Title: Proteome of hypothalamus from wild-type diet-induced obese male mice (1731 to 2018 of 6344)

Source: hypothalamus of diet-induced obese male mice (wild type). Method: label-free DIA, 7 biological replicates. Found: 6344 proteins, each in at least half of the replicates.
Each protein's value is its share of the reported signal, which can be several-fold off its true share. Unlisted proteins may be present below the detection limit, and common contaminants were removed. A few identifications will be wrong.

* Protein RER1 (Rer1); 71 ppm
* Vacuolar protein sorting-associated protein 26A (Vps26a); 71 ppm
* Histone H2A.Z (H2az1/H2az2); 71 ppm
* Aromatic-L-amino-acid decarboxylase (Ddc); 71 ppm
* Metabotropic glutamate receptor 2 (Grm2); 71 ppm
* Centrosomal protein of 170 kDa (Cep170); 71 ppm
* Predicted gene 4756 (Gm4756); 71 ppm, seen in 6 of 7
* Fibroblast growth factor 1 (Fgf1); 70 ppm, seen in 6 of 7
* Anoctamin-6 (Ano6); 70 ppm
* Isoleucine--tRNA ligase, mitochondrial (Iars2); 70 ppm
* Tyrosine-protein kinase Fyn (Fyn); 70 ppm
* Protein bassoon (Bsn); 70 ppm
* Nucleoside diphosphate kinase 3 (Nme3); 70 ppm
* Gap junction alpha-1 protein (Gja1); 70 ppm
* CKLF-like MARVEL transmembrane domain-containing protein 4 (Cmtm4); 70 ppm, seen in 6 of 7
* Dystrophin (Dmd); 70 ppm
* Somatostatin (Sst); 70 ppm, seen in 6 of 7
* Solute carrier family 2, facilitated glucose transporter member 3 (Slc2a3); 70 ppm
* Cytoplasmic phosphatidylinositol transfer protein 1 (Pitpnc1); 70 ppm
* Ras-related protein Rab-4B (Rab4b); 70 ppm
* Serine/threonine-protein kinase WNK2 (Wnk2); 70 ppm
* Coiled-coil domain-containing protein 22 (Ccdc22); 70 ppm
* GTPase-activating protein and VPS9 domain-containing protein 1 (Gapvd1); 70 ppm
* Lipoamide acyltransferase component of branched-chain alpha-keto acid dehydrogenase complex, mitochondrial (Dbt); 70 ppm
* Galanin peptides (Gal); 70 ppm, seen in 6 of 7
* Shiftless antiviral inhibitor of ribosomal frameshifting protein homolog (Shfl); 70 ppm
* Sodium/calcium exchanger 2 (Slc8a2); 70 ppm
* Immunoglobulin superfamily member 21 (Igsf21); 69 ppm
* Synapse-associated protein 1 (Syap1); 69 ppm
* Dual specificity calcium/calmodulin-dependent 3',5'-cyclic nucleotide phosphodiesterase 1A (Pde1a); 69 ppm
* COP9 signalosome complex subunit 5 (Cops5); 69 ppm
* Heat shock 70 kDa protein 1-like (Hspa1l); 69 ppm
* Plexin-B2 (Plxnb2); 69 ppm
* Tyrosine-protein phosphatase non-receptor type 9 (Ptpn9); 69 ppm
* RNA-binding protein Nova-2 (Nova2); 69 ppm
* Bile salt export pump (Abcb11); 69 ppm, seen in 4 of 7
* Opalin (Opalin); 69 ppm
* Ubiquitin recognition factor in ER-associated degradation protein 1 (Ufd1); 69 ppm
* Histone-lysine N-methyltransferase SETD7 (Setd7); 69 ppm
* Protein YIPF5 (Yipf5); 69 ppm, seen in 6 of 7
* Purine nucleoside phosphorylase (Pnp); 69 ppm
* Spliceosome associated factor 3, U4/U6 recycling protein (Sart3); 69 ppm
* Ras-related protein Rab-5C (Rab5c); 69 ppm
* Trafficking protein particle complex subunit 9 (Trappc9); 68 ppm
* Damage-control phosphatase ARMT1 (Armt1); 68 ppm
* Sortilin (Sort1); 68 ppm
* Tubulin polymerization-promoting protein family member 3 (Tppp3); 68 ppm
* Sphingomyelin phosphodiesterase 3 (Smpd3); 68 ppm
* Casein kinase II subunit alpha' (Csnk2a2); 68 ppm
* Novel acetylcholine receptor chaperone (Tmem35a); 68 ppm, seen in 6 of 7
* Adenylosuccinate synthetase isozyme 1 (Adss1); 68 ppm
* Proton myo-inositol cotransporter (Slc2a13); 68 ppm, seen in 6 of 7
* Exostosin-like 2 (Extl2); 68 ppm
* Protein O-GlcNAcase (Oga); 68 ppm
* 1-acyl-sn-glycerol-3-phosphate acyltransferase epsilon (Agpat5); 68 ppm
* Tetratricopeptide repeat protein 7B (Ttc7b); 68 ppm
* Carnitine O-palmitoyltransferase 2, mitochondrial (Cpt2); 68 ppm
* Neuroblastoma-amplified sequence (Nbas); 68 ppm
* UDP-glucuronosyltransferase 1A9 (Ugt1a9); 68 ppm, seen in 5 of 7
* Ubiquitin-like protein ISG15 (Isg15); 68 ppm
* N-acetylneuraminate-9-phosphate synthase (Nans); 68 ppm
* Synapsin-2 (Syn2); 68 ppm
* Spermine synthase (Sms); 67 ppm
* Enoyl-CoA hydratase, mitochondrial (Echs1); 67 ppm
* WW domain-containing oxidoreductase (Wwox); 67 ppm
* Type 2 phosphatidylinositol 4,5-bisphosphate 4-phosphatase (Pip4p2); 67 ppm, seen in 6 of 7
* Numb-like protein (Numbl); 67 ppm
* Glutathione S-transferase A3 (Gsta3); 67 ppm
* ADP-ribosylation factor 6 (Arf6); 67 ppm
* NEDD8-activating enzyme E1 regulatory subunit (Nae1); 67 ppm
* Coatomer subunit gamma-1 (Copg1); 67 ppm
* Liprin-alpha-3 (Ppfia3); 67 ppm
* Rho guanine nucleotide exchange factor 18 (Arhgef18); 67 ppm, seen in 6 of 7
* ATP-binding cassette sub-family D member 3 (Abcd3); 67 ppm
* Mitochondrial fission 1 protein (Fis1); 67 ppm
* Serine/threonine-protein kinase SIK3 (Sik3); 67 ppm
* Armadillo repeat-containing protein 6 (Armc6); 67 ppm
* Dehydrogenase/reductase SDR family member 1 (Dhrs1); 67 ppm
* Fructose-bisphosphate aldolase B (Aldob); 67 ppm, seen in 6 of 7
* Protein C19orf12 homolog (MGI:1919494); 67 ppm, seen in 6 of 7
* ATP-binding cassette sub-family F member 3 (Abcf3); 67 ppm
* Prostaglandin E synthase 2 (Ptges2); 67 ppm
* Proteasome activator complex subunit 3 (Psme3); 67 ppm
* Charged multivesicular body protein 3 (Chmp3); 67 ppm, seen in 6 of 7
* AP-3 complex subunit beta-2 (Ap3b2); 67 ppm
* Exocyst complex component 7 (Exoc7); 67 ppm
* E3 ubiquitin-protein ligase TRIM32 (Trim32); 66 ppm
* E3 ubiquitin-protein ligase UBR4 (Ubr4); 66 ppm
* Target of Myb1 membrane trafficking protein (Tom1); 66 ppm
* Oxysterol-binding protein 1 (Osbp); 66 ppm
* Neurexin-2 (Nrxn2); 66 ppm
* Interleukin enhancer-binding factor 3 (Ilf3); 66 ppm
* Transcription intermediary factor 1-beta (Trim28); 66 ppm
* Oxysterol-binding protein-related protein 1 (Osbpl1a); 66 ppm
* Striatin-4 (Strn4); 66 ppm
* Rootletin (Crocc); 66 ppm
* Enoyl-[acyl-carrier-protein] reductase, mitochondrial (Mecr); 66 ppm
* Pre-mRNA-splicing factor SPF27 (Bcas2); 66 ppm
* Ras-related C3 botulinum toxin substrate 3 (Rac3); 66 ppm
* N-terminal EF-hand calcium-binding protein 2 (Necab2); 66 ppm
* Lysine--tRNA ligase (Kars1); 66 ppm
* Elongator complex protein 1 (Elp1); 66 ppm
* Bifunctional glutamate/proline--tRNA ligase (Eprs1); 66 ppm
* Acetyl-coenzyme A synthetase, cytoplasmic (Acss2); 66 ppm
* APC membrane recruitment protein 2 (Amer2); 66 ppm
* CCR4-NOT transcription complex subunit 2 (Cnot2); 66 ppm
* Mapk-regulated corepressor-interacting protein 1 (Mcrip1); 66 ppm
* Large ribosomal subunit protein eL38 (Rpl38); 66 ppm
* Small nuclear ribonucleoprotein Sm D1 (Snrpd1); 66 ppm
* 26S proteasome non-ATPase regulatory subunit 3 (Psmd3); 66 ppm
* ADP-ribosylation factor-like protein 6 (Arl6); 66 ppm
* Ras-related protein Rab-9B (Rab9b); 66 ppm
* Disco-interacting protein 2 homolog B (Dip2b); 65 ppm
* Epiplakin (Eppk1); 65 ppm, seen in 6 of 7
* Eukaryotic translation initiation factor 3 subunit K (Eif3k); 65 ppm
* E3 ubiquitin-protein ligase NEDD4-like (Nedd4l); 65 ppm
* Megakaryocyte-associated tyrosine-protein kinase (Matk); 65 ppm
* Elongator complex protein 2 (Elp2); 65 ppm
* DCN1-like protein 1 (Dcun1d1); 65 ppm
* Gamma-aminobutyric acid receptor subunit gamma-2 (Gabrg2); 65 ppm
* Splicing factor 3B subunit 1 (Sf3b1); 65 ppm
* Cytochrome b-245 chaperone 1 (Cybc1); 65 ppm, seen in 6 of 7
* Spondin-1 (Spon1); 65 ppm, seen in 6 of 7
* Large ribosomal subunit protein bL28m (Mrpl28); 65 ppm
* C2 calcium-dependent domain-containing protein 4C (C2cd4c); 65 ppm
* Proteasome subunit alpha type-1 (Psma1); 65 ppm
* von Willebrand factor A domain-containing protein 5A (Vwa5a); 65 ppm
* Isoform of Q9D0M5, Dynein light chain (Dynll2); 65 ppm
* F-box/LRR-repeat protein 16 (Fbxl16); 65 ppm
* Carbonic anhydrase 1 (Ca1); 65 ppm
* Syntaxin-6 (Stx6); 65 ppm
* Glutamine--tRNA ligase (Qars1); 65 ppm
* 1-acyl-sn-glycerol-3-phosphate acyltransferase gamma (Agpat3); 65 ppm
* Ras-related protein Rab-43 (Rab43); 65 ppm
* Constitutive coactivator of PPAR-gamma-like protein 1 (FAM120A); 64 ppm
* Dynactin subunit 4 (Dctn4); 64 ppm
* Exocyst complex component 2 (Exoc2); 64 ppm
* MAP6 domain-containing protein 1 (Map6d1); 64 ppm
* Beta-adrenergic receptor kinase 1 (Grk2); 64 ppm
* Acyl-CoA-binding domain-containing protein 6 (Acbd6); 64 ppm
* Ran GTPase-activating protein 1 (Rangap1); 64 ppm
* Large ribosomal subunit protein uL29m (Mrpl47); 64 ppm
* [Pyruvate dehydrogenase (acetyl-transferring)] kinase isozyme 2, mitochondrial (Pdk2); 64 ppm
* Secernin-3 (Scrn3); 64 ppm
* Catechol O-methyltransferase domain-containing protein 1 (Comtd1); 64 ppm, seen in 6 of 7
* 5'-deoxynucleotidase HDDC2 (Hddc2); 64 ppm
* Programmed cell death protein 10 (Pdcd10); 64 ppm, seen in 6 of 7
* Glutathione S-transferase theta-1 (Gstt1); 64 ppm
* Ectonucleoside triphosphate diphosphohydrolase 2 (Entpd2); 64 ppm, seen in 6 of 7
* Expressed sequence AW551984 (AW551984); 64 ppm
* Calmodulin-regulated spectrin-associated protein 2 (Camsap2); 64 ppm
* Citron Rho-interacting kinase (Cit); 64 ppm
* Nidogen-1 (Nid1); 64 ppm
* Carnitine O-acetyltransferase (Crat); 64 ppm
* Guanidinoacetate N-methyltransferase (Gamt); 64 ppm
* Isoform of Q99JW2, N-acyl-L-amino-acid amidohydrolase (Acy1); 64 ppm
* Endoplasmic reticulum metallopeptidase 1 (Ermp1); 64 ppm
* SCY1-like protein 2 (Scyl2); 63 ppm
* Ubiquitin-conjugating enzyme E2 R2 (Ube2r2/Cdc34); 63 ppm, seen in 6 of 7
* Large ribosomal subunit protein eL36 (Rpl36); 63 ppm
* Hyccin 2 (Hycc2); 63 ppm
* Axin interactor, dorsalization-associated protein (Aida); 63 ppm
* Sorting nexin-15 (Snx15); 63 ppm
* Eukaryotic translation initiation factor 3 subunit G (Eif3g); 63 ppm
* Outer mitochondrial transmembrane helix translocase (Atad1); 63 ppm
* mRNA export factor (Rae1); 63 ppm
* Iron-sulfur cluster assembly enzyme ISCU (Iscu); 63 ppm
* Lysosome membrane protein 2 (Scarb2); 63 ppm
* Ubiquitin-conjugating enzyme E2 Q1 (Ube2q1); 63 ppm
* G-protein-signaling modulator 1 (Gpsm1); 63 ppm
* Uroporphyrinogen decarboxylase (Urod); 63 ppm
* Thioredoxin domain-containing protein 12 (Txndc12); 63 ppm
* Guanine nucleotide-binding protein subunit beta-4 (Gnb4); 63 ppm
* Disks large-associated protein 3 (Dlgap3); 63 ppm
* Peptidyl-prolyl cis-trans isomerase F, mitochondrial (Ppif); 63 ppm
* Ppfia1 protein (Ppfia1); 63 ppm
* Density-regulated protein (Denr); 63 ppm
* Perilipin-3 (Plin3); 63 ppm
* 5'-AMP-activated protein kinase catalytic subunit alpha-1 (Prkaa1); 63 ppm
* Vacuolar protein sorting-associated protein 28 homolog (Vps28); 63 ppm
* Copper transport protein ATOX1 (Atox1); 63 ppm
* Serine/threonine-protein kinase 32C (Stk32c); 63 ppm
* Proteasome subunit beta type-3 (Psmb3); 62 ppm
* Protein tweety homolog 1 (Ttyh1); 62 ppm
* Isoform of Q62417, Sorbin and SH3 domain-containing protein 1 (Sorbs1); 62 ppm
* Eukaryotic translation initiation factor 4H (Eif4h); 62 ppm
* Sodium/hydrogen exchanger 1 (Slc9a1); 62 ppm
* Histone H1.5 (H1-5); 62 ppm
* Protein enabled homolog (Enah); 62 ppm
* Tripeptidyl-peptidase 2 (Tpp2); 62 ppm
* Short/branched chain specific acyl-CoA dehydrogenase, mitochondrial (Acadsb); 62 ppm
* Actin, alpha skeletal muscle (Acta1); 62 ppm, seen in 5 of 7
* Disheveled-associated activator of morphogenesis 1 (Daam1); 62 ppm
* Integral membrane protein 2B (Itm2b); 62 ppm
* Protein kinase C gamma type (Prkcg); 62 ppm
* Small ribosomal subunit protein eS27-like (Rps27l); 62 ppm
* RNA-binding protein Nova-1 (Nova1); 62 ppm
* Ethylmalonyl-CoA decarboxylase (Echdc1); 62 ppm
* NudC domain-containing protein 3 (Nudcd3); 61 ppm
* Malonyl-CoA decarboxylase, mitochondrial (Mlycd); 61 ppm
* Isoform of Q7TNL5, Serine/threonine-protein phosphatase 2A 56 kDa regulatory subunit (Ppp2r5d); 61 ppm
* Retinol-binding protein 1 (Rbp1); 61 ppm
* Protein RCC2 (Rcc2); 61 ppm
* Segment polarity protein dishevelled homolog DVL-3 (Dvl3); 61 ppm, seen in 6 of 7
* Eukaryotic translation initiation factor 3 subunit E (Eif3e); 61 ppm
* Nucleosome assembly protein 1-like 4 (Nap1l4); 61 ppm
* Beta-enolase (Eno3); 61 ppm
* Double C2-like domain-containing protein alpha (Doc2a); 61 ppm
* CD82 antigen (Cd82); 61 ppm
* Dolichyl-diphosphooligosaccharide--protein glycosyltransferase subunit STT3B (Stt3b); 61 ppm
* AP-3 complex subunit mu-2 (Ap3m2); 61 ppm, seen in 6 of 7
* Potassium voltage-gated channel subfamily A member 3 (Kcna3); 61 ppm, seen in 6 of 7
* COMM domain-containing protein 3 (Commd3); 61 ppm, seen in 6 of 7
* G protein-regulated inducer of neurite outgrowth 1 (Gprin1); 61 ppm
* Arginine and glutamate-rich protein 1 (Arglu1); 61 ppm, seen in 4 of 7
* Aggrecan core protein (Acan); 60 ppm
* Cyclin-G-associated kinase (Gak); 60 ppm
* Iron-sulfur cluster transfer protein NUBPL (Nubpl); 60 ppm, seen in 6 of 7
* Cholesterol 24-hydroxylase (Cyp46a1); 60 ppm
* Arylsulfatase B (Arsb); 60 ppm
* Dephospho-CoA kinase domain-containing protein (Dcakd); 60 ppm, seen in 6 of 7
* Protein O-linked-mannose beta-1,4-N-acetylglucosaminyltransferase 2 (Pomgnt2); 60 ppm, seen in 6 of 7
* Mitoguardin 2 (Miga2); 60 ppm
* Small ribosomal subunit protein bS1m (Mrps28); 60 ppm
* Corrinoid adenosyltransferase MMAB (Mmab); 60 ppm
* Myotubularin-related protein 5 (Sbf1); 60 ppm
* UPF0696 protein C11orf68 homolog (Bles03); 60 ppm
* Cold shock domain-containing protein C2 (Csdc2); 60 ppm
* Bone morphogenetic protein receptor type-2 (Bmpr2); 60 ppm
* Charged multivesicular body protein 7 (Chmp7); 60 ppm
* Inositol-3-phosphate synthase 1 (Isyna1); 60 ppm
* NADH-cytochrome b5 reductase 3 (Cyb5r3); 60 ppm
* N-terminal EF-hand calcium-binding protein 1 (Necab1); 60 ppm
* Protein lin-7 homolog B (Lin7b); 60 ppm
* Protein LYRIC (Mtdh); 60 ppm
* Estradiol 17-beta-dehydrogenase 11 (Hsd17b11); 60 ppm
* Synergin gamma (Synrg); 60 ppm
* ADP-ribose glycohydrolase MACROD2 (Macrod2); 60 ppm
* Alpha-1-antitrypsin 1-2 (Serpina1b); 60 ppm
* Rho GDP-dissociation inhibitor 2 (Arhgdib); 59 ppm
* Selenoprotein M (Selenom); 59 ppm, seen in 6 of 7
* Mitochondrial import inner membrane translocase subunit Tim10 B (Timm10b); 59 ppm, seen in 6 of 7
* 7-methylguanosine phosphate-specific 5'-nucleotidase (Nt5c3b); 59 ppm
* Malectin (Mlec); 59 ppm
* Vacuolar protein sorting-associated protein 26B (Vps26b); 59 ppm
* Methyltransf_11 domain-containing protein (Mettl7a1); 59 ppm, seen in 6 of 7
* Gm49510 readthrough, Predicted gene, 49510 (Gm49510); 59 ppm, seen in 6 of 7
* Adapter Sh3bgrl (Sh3bgrl); 59 ppm
* Ethanolamine-phosphate cytidylyltransferase (Pcyt2); 59 ppm
* Lamina-associated polypeptide 2, isoforms beta/delta/epsilon/gamma (Tmpo); 59 ppm
* Inositol polyphosphate 1-phosphatase (Inpp1); 59 ppm
* Thioredoxin domain-containing protein 5 (Txndc5); 59 ppm
* Ubiquitin-fold modifier-conjugating enzyme 1 (Ufc1); 59 ppm
* Small ribosomal subunit protein uS12 (Rps23); 59 ppm
* Complement factor D (Cfd); 59 ppm, seen in 6 of 7
* Transmembrane emp24 domain-containing protein 4 (Tmed4); 59 ppm
* Exocyst complex component 1 (Exoc1); 59 ppm
* Valine--tRNA ligase (Vars1); 59 ppm
* 4-alpha-glucanotransferase (Agl); 59 ppm
* Mitochondrial outer membrane protein SLC25A46 (Slc25a46); 59 ppm
* Protein FAM3C (Fam3c); 59 ppm
* Sodium/potassium-transporting ATPase subunit alpha-4 (Atp1a4); 58 ppm
* Arf-GAP with GTPase, ANK repeat and PH domain-containing protein 3 (Agap3); 58 ppm
* Diacylglycerol kinase theta (Dgkq); 58 ppm
* Mitochondrial carrier homolog 1 (Mtch1); 58 ppm
* Striatin-3 (Strn3); 58 ppm
* N-acylethanolamine-hydrolyzing acid amidase (Naaa); 58 ppm, seen in 6 of 7
* ATP-sensitive inward rectifier potassium channel 10 (Kcnj10); 58 ppm
* Protein diaphanous homolog 1 (Diaph1); 58 ppm
* Phosphoribosyl pyrophosphate synthase-associated protein 1 (Prpsap1); 58 ppm
* Very-long-chain 3-oxoacyl-CoA reductase (Hsd17b12); 58 ppm
* Mitochondrial inner membrane m-AAA protease component AFG3L1 (Afg3l1); 58 ppm
* Adenylate kinase isoenzyme 5 (Ak5); 58 ppm
* SPRY domain-containing protein 4 (Spryd4); 58 ppm
* Coronin-1C (Coro1c); 58 ppm
* Lipid scramblase CLPTM1L (Clptm1l); 58 ppm
* Isoform of Q8R3T5, V-SNARE coiled-coil homology domain-containing protein (Stxbp6); 58 ppm
* Stress-associated endoplasmic reticulum protein 2 (Serp2); 58 ppm
* Isoform of Q8BL65, Actin-binding LIM protein 2 (Ablim2); 58 ppm
* Adipocyte plasma membrane-associated protein (Apmap); 58 ppm
* BTB/POZ domain-containing protein KCTD12 (Kctd12); 58 ppm
* Ubiquitin-conjugating enzyme E2 J1 (Ube2j1); 58 ppm
* Proteasome activator complex subunit 1 (Psme1); 58 ppm
* Isopentenyl-diphosphate Delta-isomerase 1 (Idi1); 58 ppm
* Isoform of Q9QXG2, Rab proteins geranylgeranyltransferase component A (Chm); 58 ppm
* Kinesin-associated protein 3 (Kifap3); 57 ppm
* 5'-nucleotidase (Nt5e); 57 ppm
* Fibronectin type-III domain-containing protein 3A (Fndc3a); 57 ppm